== Lipid changes in the mouse infarct region 3 hours after myocardial ischemia/reperfusion ==

Infarct tissue from the left ventricle of mice, taken 3 hours after temporary coronary artery ligation and reperfusion, is compared with left ventricle from sham-operated mice. Sham mice had the same surgery without ligation and were sampled 24 hours later. Lipids were quantified by targeted LC-MS/MS.

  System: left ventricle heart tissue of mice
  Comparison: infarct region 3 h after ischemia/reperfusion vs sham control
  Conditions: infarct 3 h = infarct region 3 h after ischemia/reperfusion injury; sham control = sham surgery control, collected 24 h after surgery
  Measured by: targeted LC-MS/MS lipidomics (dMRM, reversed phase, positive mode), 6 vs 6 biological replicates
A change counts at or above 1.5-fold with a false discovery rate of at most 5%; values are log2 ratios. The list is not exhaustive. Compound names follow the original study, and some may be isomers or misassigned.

Of 230 compounds compared, 89 were higher and 2 lower in “infarct 3 h” than in “sham control”.

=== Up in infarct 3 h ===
name	log2_fold_change	consistent_replicates
TG 50:4	+4.0	6/6
TG 50:3	+4.0	6/6
TG 48:3	+3.8	6/6
TG 48:1	+3.7	6/6
TG 52:1	+3.4	6/6
TG 52:2	+3.3	6/6
DG 16:1_18:1	+3.3	6/6
TG 50:2	+3.2	6/6
TG 51:1	+3.1	6/6
TG 50:1	+3.1	6/6
TG 48:0	+3.1	6/6
TG 51:2	+3.0	6/6
TG 53:2	+2.9	6/6
TG 52:4	+2.7	6/6
TG 54:3	+2.6	6/6
TG 54:2	+2.5	6/6
DG 18:1_18:1	+2.4	6/6
DG 16:0_18:1	+2.4	6/6
TG 52:3	+2.4	6/6
CE 20:2	+2.4	6/6
TG 54:6	+2.3	6/6
TG 54:1	+2.2	6/6
PI 32:1	+2.2	6/6
DG 16:0_18:2	+2.1	6/6
TG 54:4	+2.0	6/6
TG 54:5	+2.0	6/6
PS 34:2	+1.9	6/6
LPC 18:2	+1.9	6/6
DG 18:1_18:2	+1.8	6/6
PS 38:6	+1.8	6/6
LPC 20:3	+1.8	6/6
Hex2Cer 18:1;O2/22:0	+1.8	6/6
LPC 16:1	+1.7	6/6
LPC 18:1	+1.6	6/6
DG 18:0_18:2	+1.5	6/6
PI 36:3	+1.5	6/6
LPC 20:5	+1.4	6/6
LPC 18:3	+1.4	6/6
Hex2Cer 18:1;O2/24:0	+1.4	5/6
DG 18:0_20:4	+1.4	6/6
LPC O-18:1	+1.4	6/6
LPC 16:0	+1.4	6/6
TG 56:8	+1.3	6/6
LPC 22:0	+1.3	6/6
HexCer 18:1;O2/24:1	+1.3	6/6
DG 18:0_18:1	+1.3	6/6
LPC 17:1	+1.3	6/6
Hex2Cer 18:1;O2/24:1	+1.3	6/6
DG 16:0_20:4	+1.2	6/6
LPC 17:0	+1.2	6/6
LPC 22:1	+1.2	5/6
LPC 20:4	+1.2	6/6
LPC 20:0	+1.1	6/6
LPC 19:0	+1.1	5/6
LPC O-18:0	+1.1	6/6
LPC 18:0	+1.0	6/6
PI 36:5	+1.0	6/6
PC 32:3	+1.0	6/6
Cer 18:0;O2/24:0	+1.0	6/6
LPC O-20:0	+1.0	6/6
Cer 18:0;O2/24:1	+1.0	6/6
PS 34:1	+1.0	6/6
PC 34:3	+1.0	6/6
HexCer 18:1;O2/16:0	+1.0	6/6
LPC 20:1	+1.0	5/6
LPC 20:2	+0.9	5/6
LPC O-22:0	+0.9	6/6
SM 34:2	+0.9	6/6
LPC 15:0	+0.9	6/6
LPC 24:0	+0.9	6/6
PC 34:5	+0.9	6/6
DG 18:2_18:2	+0.9	6/6
TG 56:6	+0.9	6/6
SM 32:2	+0.8	6/6
HexCer 18:1;O2/24:0	+0.8	6/6
PC 32:2	+0.8	6/6
LPC P-17:0	+0.8	6/6
LPC O-16:0	+0.8	6/6
PS 39:6	+0.8	6/6
Cer 18:1;O2/24:0	+0.7	6/6
SM 40:1	+0.7	6/6
SM 42:3	+0.7	6/6
LPC 14:0	+0.7	5/6
PC P-30:0	+0.7	6/6
PI 40:7	+0.7	6/6
PE P-36:1	+0.6	6/6
SM 42:1	+0.6	6/6
SM 42:2	+0.6	6/6
SM 41:1	+0.6	6/6

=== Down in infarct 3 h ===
compound	log2_fold_change	consistent_replicates
LPE P-18:1	-0.9	5/6
LPE P-18:0	-0.7	6/6

Triglycerides and diacylglycerols account for almost all of the largest increases, in line with neutral lipid build-up in ischemic myocardium when fatty acid oxidation stalls. Remote myocardium from the same animals shows part of this rise at 3 hours, and the sham controls were sampled later after surgery, so some of the shift may be a systemic early post-operative effect. Two plasmalogen lysophosphatidylethanolamines are lower.